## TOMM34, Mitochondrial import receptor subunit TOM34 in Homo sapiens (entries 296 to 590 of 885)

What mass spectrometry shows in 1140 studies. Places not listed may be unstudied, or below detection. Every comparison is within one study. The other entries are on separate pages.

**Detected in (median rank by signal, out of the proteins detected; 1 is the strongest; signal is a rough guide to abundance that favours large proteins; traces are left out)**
HPDE cells — rank 1000 of 2500 (1 study)
mesenchymal stem cells — rank 1600 of 6300 (3 studies, 1600 to 1800)
Huh-7 Lunet cells — rank 1100 of 2700 (1 study)
U251 cells — rank 1500 of 5400 (3 studies, 870 to 1800)
brain microvascular endothelial cells — rank 1400 of 4900 (5 studies, 1100 to 1500)
urothelial cells — rank 1800 of 7500 (1 study)
Caki-2 cells — rank 1200 of 3300 (1 study)
OV81.2 cells — rank 1700 of 7200 (1 study)
renal proximal tubular epithelial cells (Homo sapiens with BK polyomavirus) — rank 1800 of 7500 (1 study)
LPS141 cells — rank 1700 of 6600 (1 study)
MDA-MB-415 cells — rank 1300 of 4000 (1 study)
H460 cells — rank 1400 of 4800 (2 studies, 870 to 2000)
kidney endothelial cells — rank 1900 of 8500 (1 study)
bone marrow mesenchymal stem cells — rank 1600 of 5500 (2 studies, 1500 to 1600)
NLF cells — rank 1200 of 3600 (1 study)
nasal epithelium ALI culture (Homo sapiens with Severe acute respiratory syndrome coronavirus 2) — rank 1400 of 4300 (1 study)
monocyte-derived mature dendritic cells (Homo sapiens with Human alphaherpesvirus 1) — rank 1300 of 3900 (1 study)
MCF10A cells — rank 1600 of 5600 (9 studies, middle half 1300 to 2200)
SCaBER cells — rank 1500 of 5400 (1 study)
bronchoalveolar lavage fluid — rank 1200 of 3300 (2 studies, 820 to 1600)
UT-7 cells — rank 1600 of 5900 (1 study)
liver metastasis — rank 1800 of 7000 (1 study)
A549-ACE2 cells — rank 1600 of 5700 (3 studies, 1300 to 3700)
Jurkat cells — rank 1600 of 5900 (18 studies, middle half 1400 to 1800)
urothelial cells (Homo sapiens with BK polyomavirus) — rank 1800 of 7500 (1 study)
A549 cells (Homo sapiens with Influenza B virus) — rank 1600 of 5300 (1 study)
articular chondrocytes — rank 1800 of 7200 (1 study)
ACHN cells — rank 1300 of 3400 (1 study)
MCF7-TR cells — rank 1200 of 3100 (1 study)
H226 cells — rank 1200 of 3100 (1 study)
gingival fibroblasts (Homo sapiens with Human alphaherpesvirus 1) — rank 1600 of 5200 (1 study)
MelJuSo cells — rank 1500 of 5000 (2 studies, 850 to 2200)
lung endothelial cells — rank 2000 of 8500 (1 study)
HFE cells — rank 890 of 1700 (1 study)
HK-2 cells (Homo sapiens with Severe acute respiratory syndrome coronavirus 2) — rank 1400 of 4300 (1 study)
esophagus — rank 1700 of 5800 (3 studies, 1600 to 3900)
PANC-1 and stellate cell co-culture — rank 1000 of 2200 (1 study)
MOLT-4 cells — rank 1600 of 5600 (2 studies, 1400 to 1900)
patient-derived tumoroids — rank 1800 of 6600 (1 study)
coronary artery endothelial cells — rank 1500 of 4700 (3 studies, 970 to 2400)
SF188 cells — rank 1200 of 2800 (1 study)
MV4-11 cells — rank 1800 of 6300 (6 studies, 1100 to 2100)
Flp-In T-REx 293 cells — rank 2000 of 8300 (1 study)
KG-1a cells — rank 1700 of 6000 (1 study)
cultured cancer cells — rank 2000 of 8300 (1 study)
MOLM-13 cells — rank 1700 of 5800 (3 studies, 1600 to 1700)
LM3 cells — rank 1600 of 5300 (1 study)
iPSC-derived neural cells — rank 2000 of 8300 (1 study)
colon organoids — rank 1600 of 5400 (2 studies, 1600 to 1700)
PLB-985 cells — rank 1700 of 5900 (1 study)
T47D cells — rank 1600 of 4800 (7 studies, 990 to 1800)
pericytes (Homo sapiens with Severe acute respiratory syndrome coronavirus 2) — rank 1800 of 6500 (1 study)
MKN45 cells — rank 1100 of 2400 (1 study)
hippocampus — rank 1500 of 4200 (3 studies, 940 to 1600)
HUVEC — rank 1800 of 6500 (5 studies, 1600 to 2600)
Ishikawa cells — rank 1700 of 5400 (2 studies, 1600 to 1800)
podocytes — rank 1200 of 2900 (1 study)
cultured breast cell line — rank 1900 of 6900 (1 study)
OPM-2 cells — rank 2000 of 8100 (1 study)
Ewing sarcoma cells — rank 1900 of 7300 (1 study)
tumor — rank 1800 of 6200 (1 study)
Kasumi-1 cells — rank 1500 of 4500 (3 studies, 830 to 1600)
bone marrow stromal stem cells — rank 1400 of 3700 (1 study)
CHLA-266 cells — rank 1200 of 2700 (1 study)
pericytes (Homo sapiens with Human immunodeficiency virus 1 with Severe acute respiratory syndrome coronavirus 2) — rank 1900 of 6500 (1 study)
embryonic stem cells — rank 2000 of 7200 (5 studies, 1300 to 2400)
293T cells — rank 1700 of 5400 (2 studies, 1300 to 2100)
HFF-1 cells (Homo sapiens with Monkeypox virus) — rank 1300 of 3000 (1 study)
THP-1 cells — rank 1600 of 4800 (17 studies, middle half 1200 to 1700)
OE19 cells — rank 1300 of 3200 (1 study)
pancreatic stellate cells — rank 1500 of 4200 (1 study)
diffuse intrinsic pontine glioma cells — rank 1200 of 2600 (1 study)
stem cell-derived cerebral organoids — rank 1700 of 5600 (1 study)
THP-1 macrophages (Homo sapiens with Vaccinia virus) — rank 2000 of 7200 (1 study)
NCM460 cells — rank 850 of 1300 (1 study)
NCI-H838 cells — rank 1300 of 3100 (1 study)
HFFF2 cells (Homo sapiens with Human betaherpesvirus 5) — rank 1900 of 6800 (1 study)
NCI-H292 cells — rank 1800 of 6000 (1 study)
A549 cells (Homo sapiens with Simian adenovirus Y25 with Severe acute respiratory syndrome coronavirus 2) — rank 1900 of 6400 (1 study)
SNU-387 cells — rank 1900 of 6300 (2 studies, 1500 to 2200)
HFF-1 cells (Homo sapiens with Human betaherpesvirus 5) — rank 1700 of 5100 (1 study)
skin fibroblasts — rank 1500 of 4300 (8 studies, middle half 1300 to 1600)
WM-266-4 cells — rank 1200 of 2500 (1 study)
iPSC-derived cardiomyocyte differentiation culture — rank 1500 of 4400 (1 study)
differentiated neurons — rank 1300 of 3200 (1 study)
AGS cells — rank 1700 of 5300 (3 studies, 1400 to 1900)
glioblastoma primary cells — rank 1300 of 3200 (1 study)
NCI-H929 cells — rank 2200 of 8500 (1 study)
THP-1 cells (Homo sapiens with Semliki Forest virus) — rank 1700 of 4900 (1 study)
NALM-6 cells — rank 2100 of 8100 (1 study)
iPSC-derived cardiomyocytes — rank 1800 of 6100 (6 studies, 920 to 3000)
A549 cells — rank 1900 of 6300 (27 studies, middle half 1600 to 2000)
OMM2.5 cells — rank 1400 of 3400 (1 study)
MDA-MB-468 cells — rank 1800 of 5600 (5 studies, 1300 to 2500)
prostate cancer organoids — rank 2000 of 7100 (1 study)
A-498 cells — rank 1700 of 5300 (2 studies, 1300 to 2200)
HMEC-1 cells — rank 1400 of 3300 (1 study)
HFF-1 cells — rank 1600 of 4700 (4 studies, 1200 to 2100)
RD cells — rank 2100 of 7700 (2 studies, 1600 to 2600)
C3A cells — rank 1400 of 3400 (1 study)
pancreatic cancer cells — rank 1900 of 6300 (3 studies, 1600 to 2600)
T cells — rank 1600 of 4200 (6 studies, 1400 to 2700)
ME-1 cells — rank 1800 of 5800 (1 study)
THP-1 macrophages — rank 1700 of 5200 (8 studies, middle half 1400 to 1900)
HPAC cells — rank 1600 of 4300 (2 studies, 1400 to 1700)
TT cells — rank 2200 of 8100 (1 study)
RCC4 cells — rank 1900 of 6300 (1 study)
SK-MEL-239 cells — rank 1700 of 4700 (1 study)
SD-1 cells — rank 1800 of 5700 (1 study)
retinal pigment epithelium — rank 2100 of 7100 (1 study)
breast cell lines — rank 1200 of 2300 (1 study)
lymphoblastoid cells — rank 1500 of 3600 (2 studies, 1100 to 1800)
SK-HEP-1 cells — rank 1500 of 3600 (1 study)
lung adenocarcinoma cells — rank 2100 of 7100 (2 studies, 870 to 3300)
DKFZ-BT66 cells — rank 1900 of 5700 (1 study)
cardiac endothelial cells — rank 2300 of 8400 (1 study)
cancer-associated fibroblasts — rank 2000 of 6700 (2 studies, 1800 to 2300)
CD34+ hematopoietic stem/progenitor cells — rank 2100 of 7000 (1 study)
CCRF-CEM cells — rank 1500 of 3600 (1 study)
Burkitt lymphoma tumor — rank 1700 of 4900 (1 study)
platelets — rank 1500 of 3500 (3 studies, 1500 to 2200)
fibroblasts — rank 2100 of 6800 (5 studies, 1700 to 4100)
adrenal gland — rank 2100 of 6900 (2 studies, 1800 to 2400)
hTERT-BJ-5ta fibroblasts — rank 1200 of 2300 (1 study)
H1688 cells — rank 1200 of 2200 (1 study)
MM.1S cells — rank 1900 of 5900 (7 studies, 1500 to 3200)
MCF-7 cells — rank 1800 of 5200 (26 studies, middle half 1300 to 2000)
hematopoietic stem cells — rank 1500 of 3500 (1 study)
NB4 cells — rank 1800 of 4900 (2 studies, 1200 to 2400)
THP-1 cells (Homo sapiens with Mycobacterium marinum) — rank 1400 of 3100 (1 study)
enteroids — rank 2000 of 6300 (1 study)
WM239A cells — rank 2200 of 7200 (1 study)
MNT-1 cells — rank 1900 of 5800 (2 studies, 1600 to 2200)
ARPE-19 cells — rank 2100 of 6600 (2 studies, 2000 to 2100)
A549 cells (Homo sapiens with Influenza A virus) — rank 2200 of 7100 (4 studies, 1600 to 2600)
T-ALL cells — rank 2200 of 7500 (1 study)
microglia — rank 2200 of 7200 (1 study)
endothelial cells — rank 1700 of 4300 (1 study)
trophectoderm-like cells — rank 2400 of 8600 (1 study)
dentate gyrus — rank 1800 of 4900 (1 study)
midbrain organoids — rank 2100 of 6300 (1 study)
HCCLM3 cells — rank 2000 of 5800 (1 study)
ACH-3P cells — rank 1300 of 2600 (1 study)
HCC827 cells — rank 1800 of 4500 (2 studies, 650 to 2900)
A673 cells — rank 2000 of 5900 (2 studies, 1900 to 2100)
VCaP cells — rank 2100 of 6300 (2 studies, 1900 to 2200)
cerebral organoids — rank 2100 of 6100 (7 studies, 1700 to 2600)
HFFF-TERT fibroblasts (Homo sapiens with Human betaherpesvirus 5) — rank 2200 of 7000 (2 studies, 1600 to 2800)
pancreatic islets — rank 1800 of 4700 (3 studies, 1500 to 2000)
MOLT-16 cells — rank 1500 of 3400 (1 study)
MM6 cells — rank 2100 of 5900 (1 study)
SNU-423 cells — rank 2200 of 6600 (1 study)
C1R cells — rank 1300 of 2200 (1 study)
fibroblasts (Homo sapiens with Murine respirovirus) — rank 2300 of 7300 (1 study)
imBMEP-A cells — rank 1600 of 3500 (1 study)
SET-2 cells — rank 2100 of 5900 (1 study)
SK-N-SH cells (Homo sapiens with West Nile virus) — rank 1500 of 3200 (1 study)
endothelial colony forming cells — rank 2500 of 8300 (1 study)
EOL-1 cells — rank 2100 of 5900 (1 study)
OVCAR-3 cells — rank 2500 of 8700 (2 studies, 1300 to 3800)
Merkel cell carcinoma xenograft tumor (Homo sapiens with Mus musculus) — rank 2800 of 11000 (1 study)
LNCaP-abl cells — rank 1200 of 1900 (1 study)
umbilical vein endothelial cells — rank 2000 of 5600 (4 studies, 1200 to 2200)
HFFF2 cells — rank 2200 of 6700 (1 study)
Mono-Mac-6 cells — rank 2100 of 6000 (1 study)
prostate tumor orthograft (Homo sapiens with Mus musculus) — rank 1500 of 3000 (1 study)
OCI-AML3 cells — rank 1800 of 4300 (3 studies, 1700 to 2400)
MKN cells — rank 1300 of 2200 (1 study)
SeAx cells — rank 1600 of 3500 (1 study)
SK-N-SH cells (Homo sapiens with Japanese encephalitis virus) — rank 1600 of 3200 (1 study)
MDA-MB-435 cells — rank 1200 of 2000 (1 study)
LN-18 cells — rank 1300 of 2300 (1 study)
H1975 cells — rank 1500 of 3000 (1 study)
A549 cells (Homo sapiens with Severe acute respiratory syndrome coronavirus 2) — rank 1800 of 4100 (4 studies, 1200 to 2000)
choroid plexus organoids — rank 2200 of 6300 (1 study)
NBL-S cells — rank 1800 of 3900 (1 study)
iPSC-derived microglia — rank 2300 of 6500 (3 studies, 2000 to 2900)
SUP-T1 cells — rank 1600 of 3100 (1 study)
CFPAC-1 cells — rank 1300 of 2200 (2 studies, 1100 to 1600)
iPSC-derived myoblasts — rank 2100 of 5700 (1 study)
kidney tubules — rank 2000 of 5000 (1 study)
KBM-7 cells — rank 2500 of 7500 (1 study)
telencephalic organoids — rank 2200 of 5900 (1 study)
SK-N-SH cells — rank 1600 of 3300 (1 study)
motor cortex — rank 1600 of 3000 (1 study)
astrocytes — rank 2000 of 4800 (2 studies, 1300 to 2700)
HCA2 fibroblasts — rank 1300 of 2000 (1 study)
LOUCY cells — rank 1700 of 3600 (1 study)
OCI cells — rank 1500 of 2900 (1 study)
AML cells — rank 2200 of 5800 (4 studies, 1700 to 3400)
trophectoderm stem cells — rank 1600 of 3000 (1 study)
differentiated neural progenitor cells — rank 2200 of 5900 (1 study)
lung microvascular endothelial cells — rank 2000 of 4600 (1 study)
pancreatic duct-like organoids — rank 2100 of 5200 (2 studies, 2000 to 2100)
epithelial cells — rank 1600 of 2900 (1 study)
osteoblasts — rank 2500 of 7100 (1 study)
pancreatic neuroendocrine neoplasm — rank 2400 of 7000 (1 study)
brainstem organoids — rank 1600 of 3000 (1 study)
monocytes — rank 1800 of 3900 (1 study)
neural stem cell spheroids — rank 1500 of 2600 (1 study)
astrocytes (Homo sapiens with Severe acute respiratory syndrome coronavirus 2) — rank 2200 of 5600 (1 study)
liver endothelial cells — rank 2700 of 8400 (1 study)
skin organoid epidermis — rank 2500 of 7100 (1 study)
iPSC-derived endothelial cells — rank 2400 of 6700 (1 study)
astrocytes (Homo sapiens with Human immunodeficiency virus 1 with Severe acute respiratory syndrome coronavirus 2) — rank 2200 of 5600 (1 study)
foreskin fibroblasts — rank 1600 of 3000 (3 studies, 1200 to 2100)
KARPAS-45 cells — rank 1700 of 3400 (1 study)
CD4+ T cells — rank 2600 of 7700 (2 studies, 2200 to 3000)
KGN cells — rank 1900 of 4100 (3 studies, 1900 to 2400)
air-liquid interface bronchial epithelial cultures (Homo sapiens with Rhinovirus C) — rank 1300 of 1900 (1 study)
blood outgrowth endothelial cells — rank 2700 of 8300 (1 study)
P12-ICHIKAWA cells — rank 1700 of 3300 (1 study)
pericytes — rank 2400 of 6500 (1 study)
dermal fibroblasts — rank 2300 of 5700 (9 studies, middle half 1800 to 2400)
QH cells — rank 1800 of 3500 (1 study)
bronchial epithelial cells — rank 2000 of 4600 (2 studies, 1000 to 3100)
NUGC-4 cells — rank 1500 of 2300 (1 study)
head and neck squamous cell carcinoma tumor — rank 2900 of 9200 (1 study)
vertebra bone marrow — rank 2200 of 5400 (1 study)
NCI-H1650 cells — rank 1800 of 3300 (1 study)
ovarian carcinoma — rank 2000 of 4400 (1 study)
colorectal tumor — rank 2400 of 6100 (3 studies, 1500 to 2400)
iPSC-derived neuronal cells — rank 2700 of 7600 (1 study)
iPS cells — rank 1900 of 3800 (4 studies, 1700 to 2600)
organotypic epidermis — rank 2500 of 6700 (1 study)
Ewing sarcoma xenograft tumors (Homo sapiens with Mus musculus) — rank 2300 of 5600 (1 study)
induced neurons — rank 2500 of 6700 (4 studies, 1800 to 4100)
CD8+ T cells — rank 1700 of 2900 (1 study)
bone marrow mesenchymal progenitor cells — rank 1800 of 3500 (1 study)
interventricular septum — rank 2300 of 5400 (1 study)
HK-2 cells — rank 2100 of 4600 (2 studies, 1200 to 3000)
metastatic pancreatic ductal adenocarcinoma tumor — rank 2600 of 7000 (1 study)
tear fluid — rank 1800 of 3200 (2 studies, 1400 to 2200)
Capan-2 cells — rank 1900 of 3700 (2 studies, 1300 to 2500)
blood platelets — rank 1900 of 3700 (2 studies, 1800 to 2000)
pancreas — rank 2500 of 6200 (3 studies, 1800 to 4300)
myoblasts — rank 1800 of 3400 (1 study)
PL45 cells — rank 1600 of 2500 (1 study)
pluripotent stem cells — rank 2400 of 5600 (1 study)
exocrine pancreas — rank 2400 of 5800 (2 studies, 1400 to 3500)
cartilage chondrocytes — rank 1800 of 3100 (1 study)
AMO-1 cells — rank 2000 of 3900 (2 studies, 1200 to 2800)
VM-Cub-1 cells — rank 1600 of 2400 (1 study)
myoblasts (Homo sapiens with Zika virus) — rank 1800 of 3300 (1 study)
prefrontal cortex — rank 3000 of 8500 (1 study)
HPB-ALL cells — rank 1800 of 3200 (1 study)
perirhinal cortex — rank 2300 of 4900 (1 study)
ALL-SIL cells — rank 1900 of 3300 (1 study)
lung — rank 3100 of 8800 (3 studies, 2700 to 3100)
double-positive cells — rank 2500 of 5800 (1 study)
breast tumor — rank 2300 of 4700 (4 studies, 1700 to 2900)
PNT1A cells — rank 2400 of 5300 (1 study)
HEK293T cells (Homo sapiens with Severe acute respiratory syndrome coronavirus 2) — rank 2400 of 5200 (1 study)
PEER cells — rank 1900 of 3400 (1 study)
BJ fibroblasts — rank 1600 of 2500 (1 study)
Hep3B2.1-7 cells — rank 2700 of 6600 (1 study)
pancreatic ductal adenocarcinoma xenograft (Homo sapiens with Mus musculus) — rank 1800 of 2800 (1 study)
iPSC-derived midbrain dopaminergic neurons — rank 2700 of 6800 (2 studies, 2100 to 3400)
kidney tubulointerstitium — rank 2700 of 6800 (1 study)
KM12L4a cells — rank 2500 of 5600 (1 study)
synovial fibroblasts — rank 2100 of 4100 (2 studies, 1200 to 3100)
HEL cells — rank 2500 of 5500 (1 study)
skeletal muscle fibers — rank 1900 of 3200 (1 study)
medulloblastoma — rank 3000 of 7700 (2 studies, 2500 to 3400)
peripheral blood mononuclear cells — rank 2600 of 6100 (4 studies, 2100 to 3900)
epidermis of skin equivalent — rank 2000 of 3700 (1 study)
HFFF-TERT fibroblasts (Homo sapiens with human cytomegalovirus) — rank 2600 of 5800 (1 study)
coronary artery smooth muscle cells — rank 2000 of 3600 (2 studies, 2000 to 2100)
451Lu cells — rank 2200 of 4000 (1 study)
H4 cells — rank 2400 of 5100 (1 study)
iPSC-derived astrocytes — rank 2800 of 6900 (3 studies, 1500 to 3100)
intestinal epithelial cell monolayers — rank 2500 of 5500 (1 study)
melanoma tumor — rank 1800 of 2700 (1 study)
dermal lymphatic endothelial cells — rank 2300 of 4600 (1 study)
lung tumor — rank 2400 of 4700 (3 studies, 2300 to 3000)
A549 cells (Homo sapiens with Human adenovirus C serotype 5) — rank 2600 of 5600 (1 study)
iPSC-derived retinal pigment epithelium — rank 3000 of 7600 (1 study)
iPSC-derived podocytes — rank 2000 of 3400 (1 study)
iPSC-derived cortical neurons — rank 2600 of 5500 (2 studies, 2200 to 3000)
neuroepithelial stem cells — rank 2000 of 3200 (1 study)
heart — rank 1800 of 2800 (1 study)
Huh7 xenograft tumor (Homo sapiens with Mus musculus) — rank 2300 of 4400 (1 study)
acute myeloid leukemia cells — rank 2300 of 4300 (1 study)
CuFi-5 cells — rank 2100 of 3700 (1 study)
cortical organoids — rank 2500 of 4900 (3 studies, 2300 to 4000)
RERF-LC-KJ cells — rank 2000 of 3300 (1 study)
breast — rank 2900 of 6600 (2 studies, 1600 to 4100)
colorectal adenoma — rank 2600 of 5200 (2 studies, 2400 to 2700)
adipose-derived stem cells — rank 2000 of 3100 (1 study)
2102Ep cells — rank 2000 of 3200 (1 study)
A549-hACE2 cells — rank 2900 of 6700 (1 study)
olfactory neuroepithelial cells — rank 1900 of 2900 (1 study)
oral squamous cell carcinoma — rank 2400 of 4600 (1 study)
A549-hACE2 cells (Homo sapiens with Severe acute respiratory syndrome coronavirus 2) — rank 3000 of 6700 (1 study)
brain — rank 2600 of 5100 (3 studies, 1800 to 3400)